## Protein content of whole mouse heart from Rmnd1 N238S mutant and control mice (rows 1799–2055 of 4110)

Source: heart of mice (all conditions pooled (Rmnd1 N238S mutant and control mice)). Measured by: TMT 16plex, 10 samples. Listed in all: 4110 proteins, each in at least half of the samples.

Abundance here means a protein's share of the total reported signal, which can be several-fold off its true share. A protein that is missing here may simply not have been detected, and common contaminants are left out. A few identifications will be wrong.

* Dolichyl-diphosphooligosaccharide--protein glycosyltransferase subunit MAGT1 (Magt1)	98 ppm
* Carboxylesterase 1D (Ces1d)	97 ppm
* Cytoglobin (Cygb)	97 ppm
* Quinone oxidoreductase (Cryz)	97 ppm
* Apoptosis inhibitor 5 (Api5)	97 ppm
* 1-phosphatidylinositol 4,5-bisphosphate phosphodiesterase delta-1 (Plcd1)	97 ppm
* Histone H1.1 (H1-1)	97 ppm
* Stomatin (Stom)	97 ppm
* C-terminal-binding protein 1 (Ctbp1)	97 ppm
* Dehydrogenase/reductase SDR family member 1 (Dhrs1)	97 ppm
* V-type proton ATPase subunit d 1 (Atp6v0d1)	97 ppm
* Ubiquitin-conjugating enzyme E2 R2 (Ube2r2)	97 ppm
* Exopolyphosphatase PRUNE1 (Prune1)	97 ppm
* NADH-ubiquinone oxidoreductase chain 1 (Mtnd1)	97 ppm
* H-2 class I histocompatibility antigen, D-B alpha chain (H2-D1/H2-L/H2-Q8/…)	97 ppm
* Striatin (Strn)	96 ppm
* CDGSH iron-sulfur domain-containing protein 2 (Cisd2)	96 ppm
* Small ribosomal subunit protein mS40 (Mrps18b)	96 ppm
* Heterogeneous nuclear ribonucleoprotein D-like (Hnrnpdl)	96 ppm
* UBX domain-containing protein 6 (Ubxn6)	96 ppm
* Toll-interacting protein (Tollip)	96 ppm
* Sorting nexin-1 (Snx1)	96 ppm
* ARF GTPase-activating protein GIT1 (Git1)	96 ppm
* Acyl-CoA-binding protein (Dbi)	96 ppm
* Lipoyl synthase, mitochondrial (Lias)	96 ppm
* Importin-4 (Ipo4)	96 ppm
* Charged multivesicular body protein 1B2 (Chmp1b2/Chmp1b1)	96 ppm
* Transmembrane protein 245 (Tmem245)	96 ppm
* Rab GTPase-activating protein 1 (Rabgap1)	96 ppm
* Pleckstrin homology-like domain family B member 1 (Phldb1)	96 ppm
* Actin-related protein 2/3 complex subunit 1B (Arpc1b)	95 ppm
* Extended synaptotagmin-1 (Esyt1)	95 ppm
* Histone-binding protein RBBP7 (Rbbp7)	95 ppm
* Syncoilin (Sync)	95 ppm
* Serine hydrolase-like protein (Serhl)	95 ppm
* Splicing factor U2AF 35 kDa subunit (U2af1/U2af1l4)	95 ppm
* ATPase inhibitor, mitochondrial (Atp5if1)	95 ppm
* Guanine nucleotide-binding protein G(I)/G(S)/G(T) subunit beta-2 (Gnb2)	94 ppm
* Alpha-methylacyl-CoA racemase (Amacr)	94 ppm
* Structural maintenance of chromosomes flexible hinge domain-containing protein 1 (Smchd1)	94 ppm
* TSC22 domain family protein 4 (Tsc22d4)	94 ppm
* Guanine nucleotide-binding protein subunit alpha-11 (Gna11)	94 ppm
* Ubiquitin carboxyl-terminal hydrolase 13 (Usp13)	94 ppm
* RNA-binding protein with multiple splicing (Rbpms)	94 ppm
* Histone deacetylase complex subunit SAP18 (Sap18)	94 ppm
* NADH dehydrogenase [ubiquinone] 1 alpha subcomplex assembly factor 2 (Ndufaf2)	94 ppm
* Steroid receptor RNA activator 1 (Sra1)	94 ppm
* Ataxin-2-like protein (Atxn2l)	94 ppm
* Ral GTPase-activating protein subunit beta (Ralgapb)	94 ppm
* Protein arginine methyltransferase NDUFAF7, mitochondrial (Ndufaf7)	94 ppm
* Guanine nucleotide-binding protein G(I)/G(S)/G(O) subunit gamma-5 (Gng5)	94 ppm
* MICOS complex subunit MIC13 (Micos13)	93 ppm
* Cullin-1 (Cul1)	93 ppm
* NAD(P)H dehydrogenase [quinone] 1 (Nqo1)	93 ppm
* Protein Niban 1 (Niban1)	93 ppm
* Poly(A) RNA polymerase, mitochondrial (Mtpap)	93 ppm
* NEDD8-activating enzyme E1 regulatory subunit (Nae1)	93 ppm
* Protein FAM98B (Fam98b)	93 ppm
* Probable cysteine--tRNA ligase, mitochondrial (Cars2)	93 ppm
* Monoglyceride lipase (Mgll)	93 ppm
* Mitochondrial import inner membrane translocase subunit TIM50 (Timm50)	93 ppm
* Coiled-coil-helix-coiled-coil-helix domain-containing protein 2 (Chchd2)	92 ppm
* Phospholipid phosphatase 3 (Plpp3)	92 ppm
* Pyridoxal phosphate homeostasis protein (Plpbp)	92 ppm
* Pre-mRNA-splicing factor RBM22 (Rbm22)	92 ppm
* Ribose-phosphate pyrophosphokinase 1 (Prps1)	92 ppm
* Xanthine dehydrogenase/oxidase (Xdh)	92 ppm
* Ubiquitin carboxyl-terminal hydrolase isozyme L5 (Uchl5)	92 ppm
* Friend virus susceptibility protein 1 (Fv1)	92 ppm
* Ubiquitin-like protein ISG15 (Isg15)	92 ppm
* Rho guanine nucleotide exchange factor 2 (Arhgef2)	92 ppm
* Large ribosomal subunit protein uL5 (Rpl11)	92 ppm
* Secretory carrier-associated membrane protein 3 (Scamp3)	91 ppm
* Porphobilinogen deaminase (Hmbs)	91 ppm
* Caveolin-3 (Cav3)	91 ppm
* Coagulation factor XIII B chain (F13b)	91 ppm
* Ubiquinol-cytochrome c reductase complex assembly factor 2 (Uqcc2)	91 ppm
* Synaptophysin-like protein 1 (Sypl1)	91 ppm
* N-acetylneuraminate-9-phosphate synthase (Nans)	91 ppm
* Membrane-associated progesterone receptor component 2 (Pgrmc2)	91 ppm
* Tryptophan--tRNA ligase, mitochondrial (Wars2)	91 ppm
* Acyl-protein thioesterase 2 (Lypla2)	91 ppm
* Histone deacetylase 1 (Hdac1)	91 ppm
* Band 4.1-like protein 3 (Epb41l3)	91 ppm
* Transmembrane 9 superfamily member 2 (Tm9sf2)	90 ppm
* Serine/arginine-rich splicing factor 7 (Srsf7)	90 ppm
* Transmembrane protein 65 (Tmem65)	90 ppm
* THO complex subunit 4 (Alyref)	90 ppm
* Sorting nexin-12 (Snx12)	90 ppm
* Striatin-4 (Strn4)	90 ppm
* F-box only protein 22 (Fbxo22)	90 ppm
* 26S proteasome non-ATPase regulatory subunit 14 (Psmd14)	90 ppm
* Ectonucleoside triphosphate diphosphohydrolase 1 (Entpd1)	90 ppm
* Charged multivesicular body protein 2a (Chmp2a)	90 ppm
* CCA tRNA nucleotidyltransferase 1, mitochondrial (Trnt1)	90 ppm
* Cytochrome c oxidase subunit 7B, mitochondrial (Cox7b)	90 ppm
* Oxysterol-binding protein-related protein 2 (Osbpl2)	90 ppm
* Protein odr-4 homolog (Odr4)	90 ppm
* Uncharacterized protein C6orf47 homolog (D17h6s53e)	90 ppm
* FMR1-interacting protein NUFIP2 (Nufip2)	90 ppm
* Proton-coupled zinc antiporter SLC30A9, mitochondrial (Slc30a9)	90 ppm
* Importin subunit alpha-5 (Kpna1)	90 ppm
* Argininosuccinate lyase (Asl)	90 ppm
* Asporin (Aspn)	90 ppm
* Replication protein A 70 kDa DNA-binding subunit (Rpa1)	90 ppm
* Cadherin-5 (Cdh5)	90 ppm
* Disabled homolog 2 (Dab2)	90 ppm
* Luc7-like protein 3 (Luc7l3)	89 ppm
* LEM domain-containing protein 2 (Lemd2)	89 ppm
* Large ribosomal subunit protein mL45 (Mrpl45)	89 ppm
* Nuclear pore membrane glycoprotein 210 (Nup210)	89 ppm
* Serine-rich coiled-coil domain-containing protein 2 (Ccser2)	89 ppm
* Myeloid-derived growth factor (Mydgf)	89 ppm
* Small ribosomal subunit protein eS21 (Rps21)	89 ppm
* Peroxisomal carnitine O-octanoyltransferase (Crot)	89 ppm
* Adenosine 5'-monophosphoramidase HINT1 (Hint1)	89 ppm
* Large ribosomal subunit protein uL30m (Mrpl30)	89 ppm
* DnaJ homolog subfamily C member 5 (Dnajc5)	89 ppm
* Atlastin-3 (Atl3)	89 ppm
* Signal transducer and activator of transcription 1 (Stat1)	89 ppm
* Large ribosomal subunit protein uL10m (Mrpl10)	89 ppm
* RNA-binding protein 25 (Rbm25)	89 ppm
* Lysocardiolipin acyltransferase 1 (Lclat1)	89 ppm
* tRNA methyltransferase 10 homolog C (Trmt10c)	88 ppm
* Xaa-Arg dipeptidase (Pm20d2)	88 ppm
* RB1-inducible coiled-coil protein 1 (Rb1cc1)	88 ppm
* Translin-associated protein X (Tsnax)	88 ppm
* Liprin-beta-1 (Ppfibp1)	88 ppm
* NEDD8-conjugating enzyme Ubc12 (Ube2m)	88 ppm
* Neural cell adhesion molecule 1 (Ncam1)	88 ppm
* Large ribosomal subunit protein uL13m (Mrpl13)	88 ppm
* Exocyst complex component 2 (Exoc2)	88 ppm
* NADH dehydrogenase [ubiquinone] flavoprotein 3, mitochondrial (Ndufv3)	88 ppm
* Mitochondrial import inner membrane translocase subunit Tim17-B (Timm17b)	87 ppm
* COP9 signalosome complex subunit 2 (Cops2)	87 ppm
* Ras-interacting protein 1 (Rasip1)	87 ppm
* Transmembrane protein 201 (Tmem201)	87 ppm
* Caspase recruitment domain-containing protein 19 (Card19)	87 ppm
* Serine/threonine-protein phosphatase 2A 56 kDa regulatory subunit epsilon isoform (Ppp2r5e)	87 ppm
* Rab-interacting lysosomal protein (Rilp)	87 ppm
* Dolichyl-diphosphooligosaccharide--protein glycosyltransferase 48 kDa subunit (Ddost)	87 ppm
* Leydig cell tumor 10 kDa protein homolog (D8Ertd738e)	87 ppm
* Ras GTPase-activating protein-binding protein 2 (G3bp2)	87 ppm
* ADP-ribosylation factor GTPase-activating protein 1 (Arfgap1)	86 ppm
* Nucleolar transcription factor 1 (Ubtf)	86 ppm
* Apolipoprotein C-I (Apoc1)	86 ppm
* Eukaryotic translation initiation factor 5A-1 (Eif5a/Eif5a2)	86 ppm
* U2 small nuclear ribonucleoprotein A' (Snrpa1)	86 ppm
* Interleukin enhancer-binding factor 2 (Ilf2)	86 ppm
* Dual specificity mitogen-activated protein kinase kinase 1 (Map2k1)	86 ppm
* BRO1 domain-containing protein BROX (Brox)	86 ppm
* Pyridoxal-dependent decarboxylase domain-containing protein 1 (Pdxdc1)	86 ppm
* CDGSH iron-sulfur domain-containing protein 3, mitochondrial (Cisd3)	86 ppm
* Serine/arginine repetitive matrix protein 1 (Srrm1)	86 ppm
* Phosphopantothenate--cysteine ligase (Ppcs)	86 ppm
* DENN domain-containing protein 4C (Dennd4c)	85 ppm
* Palmitoyl-protein thioesterase 1 (Ppt1)	85 ppm
* Homeodomain-only protein (Hopx)	85 ppm
* Threonine--tRNA ligase, mitochondrial (Tars2)	85 ppm
* Dimethyladenosine transferase 1, mitochondrial (Tfb1m)	85 ppm
* Palmitoyl-protein thioesterase ABHD10, mitochondrial (Abhd10)	85 ppm
* Guanine nucleotide-binding protein G(I)/G(S)/G(O) subunit gamma-11 (Gng11/Gngt1)	85 ppm
* Small nuclear ribonucleoprotein-associated protein B (Snrpb/Snrpn)	85 ppm
* AP2-associated protein kinase 1 (Aak1)	85 ppm
* Splicing regulator ARVCF (Arvcf)	85 ppm
* Tax1-binding protein 3 (Tax1bp3)	85 ppm
* Endoglin (Eng)	85 ppm
* Dual E2 ubiquitin-conjugating enzyme/E3 ubiquitin-protein ligase BIRC6 (Birc6)	85 ppm
* Adenosine 5'-monophosphoramidase HINT2 (Hint2)	85 ppm
* Cytokine-like nuclear factor N-PAC (Glyr1)	85 ppm
* Complement factor I (Cfi)	85 ppm
* Prefoldin subunit 5 (Pfdn5)	85 ppm
* Pleckstrin homology domain-containing family A member 6 (Plekha6)	85 ppm
* Peripherin (Prph)	85 ppm
* Protein RER1 (Rer1)	84 ppm
* Regulator of chromosome condensation (Rcc1)	84 ppm
* Adiponectin (Adipoq)	84 ppm
* Serine protease HTRA2, mitochondrial (Htra2)	84 ppm
* Myotubularin (Mtm1)	84 ppm
* Thymidylate kinase (Dtymk)	84 ppm
* Epimerase family protein SDR39U1 (Sdr39u1)	84 ppm
* Disco-interacting protein 2 homolog B (Dip2b)	84 ppm
* Rho guanine nucleotide exchange factor 1 (Arhgef1)	84 ppm
* UBX domain-containing protein 1 (Ubxn1)	84 ppm
* Leukocyte elastase inhibitor A (Serpinb1a)	84 ppm
* DNA-directed RNA polymerase II subunit RPB2 (Polr2b)	84 ppm
* Thiosulfate sulfurtransferase (Tst)	84 ppm
* Oxysterol-binding protein-related protein 1 (Osbpl1a)	83 ppm
* Phenylalanine--tRNA ligase alpha subunit (Farsa)	83 ppm
* Protein furry homolog (Fry)	83 ppm
* SNW domain-containing protein 1 (Snw1)	83 ppm
* Dipeptidase 1 (Dpep1)	83 ppm
* Small ribosomal subunit protein uS19 (Rps15)	83 ppm
* NLR family member X1 (Nlrx1)	83 ppm
* Protein RUFY3 (Rufy3)	83 ppm
* Ubiquilin-2 (Ubqln2)	83 ppm
* N-alpha-acetyltransferase 50 (Naa50)	83 ppm
* Phosphatidylinositol transfer protein beta isoform (Pitpnb)	83 ppm
* Xaa-Pro dipeptidase (Pepd)	83 ppm
* Mitotic checkpoint protein BUB3 (Bub3)	83 ppm
* Sorting nexin-9 (Snx9)	83 ppm
* Neuropilin-1 (Nrp1)	83 ppm
* Brefeldin A-inhibited guanine nucleotide-exchange protein 1 (Arfgef1)	82 ppm
* COP9 signalosome complex subunit 1 (Gps1)	82 ppm
* Eukaryotic translation initiation factor 3 subunit F (Eif3f)	82 ppm
* Tubulin beta-6 chain (Tubb6)	82 ppm
* Epidermal growth factor receptor substrate 15 (Eps15)	82 ppm
* Glutathione S-transferase Mu 7 (Gstm7)	82 ppm
* Prolyl endopeptidase-like (Prepl)	82 ppm
* Protoporphyrinogen oxidase (Ppox)	82 ppm
* Kinesin light chain 4 (Klc4)	82 ppm
* Corrinoid adenosyltransferase MMAB (Mmab)	81 ppm
* Guanine nucleotide-binding protein G(q) subunit alpha (Gnaq)	81 ppm
* Methylthioribulose-1-phosphate dehydratase (Apip)	81 ppm
* GRB2-associated-binding protein 1 (Gab1)	81 ppm
* Beta-1-syntrophin (Sntb1)	81 ppm
* Proteasome subunit beta type-3 (Psmb3)	81 ppm
* ADP-ribosylation factor GTPase-activating protein 2 (Arfgap2)	81 ppm
* Regulator of microtubule dynamics protein 3 (Rmdn3)	81 ppm
* Caveolin-2 (Cav2)	81 ppm
* Mitochondrial import inner membrane translocase subunit Tim17-A (Timm17a)	81 ppm
* Choline/ethanolamine kinase (Chkb)	81 ppm
* Armadillo repeat-containing protein 8 (Armc8)	81 ppm
* 1,5-anhydro-D-fructose reductase (Akr1e2)	81 ppm
* 5'-AMP-activated protein kinase subunit beta-2 (Prkab2)	81 ppm
* Dynein light chain 1, cytoplasmic (Dynll1)	81 ppm
* Cohesin subunit SA-1 (Stag1)	80 ppm
* Fibulin-1 (Fbln1)	80 ppm
* ATP-dependent RNA helicase DHX29 (Dhx29)	80 ppm
* Cerebral dopamine neurotrophic factor (Cdnf)	80 ppm
* Phosphoacetylglucosamine mutase (Pgm3)	80 ppm
* Rab GTPase-binding effector protein 1 (Rabep1)	80 ppm
* Retinol-binding protein 1 (Rbp1)	80 ppm
* Small ribosomal subunit protein bS1m (Mrps28)	80 ppm
* Endoplasmic reticulum resident protein 44 (Erp44)	80 ppm
* Ras-related protein Rap-1A (Rap1a)	80 ppm
* Vesicle transport through interaction with t-SNAREs homolog 1B (Vti1b)	80 ppm
* Oxidoreductase-like domain-containing protein 1 (Oxld1)	79 ppm
* Translocation protein SEC63 homolog (Sec63)	79 ppm
* Smoothelin (Smtn)	79 ppm
* Apolipoprotein B-100 (Apob)	79 ppm
* Cytoplasmic dynein 1 light intermediate chain 2 (Dync1li2)	79 ppm
* Alpha-parvin (Parva)	79 ppm
* Double-strand-break repair protein rad21 homolog (Rad21)	79 ppm
* Ubiquitin-like protein 4A (Ubl4a)	79 ppm
* Sphingomyelin phosphodiesterase 2 (Smpd2)	79 ppm
* 5'-AMP-activated protein kinase catalytic subunit alpha-2 (Prkaa2)	79 ppm
* Paladin (Pald1)	79 ppm
* Inositol-3-phosphate synthase 1 (Isyna1)	79 ppm
* Protein pelota homolog (Pelo)	79 ppm
* 1-phosphatidylinositol 4,5-bisphosphate phosphodiesterase gamma-2 (Plcg2)	79 ppm
* Transmembrane emp24 domain-containing protein 2 (Tmed2)	79 ppm
* Developmentally-regulated GTP-binding protein 2 (Drg2)	79 ppm
* Tetratricopeptide repeat protein 19, mitochondrial (Ttc19)	79 ppm
* Gamma-glutamylcyclotransferase (Ggct)	79 ppm
* Heterogeneous nuclear ribonucleoprotein L-like (Hnrnpll)	79 ppm
* Microtubule-associated protein 1B (Map1b)	78 ppm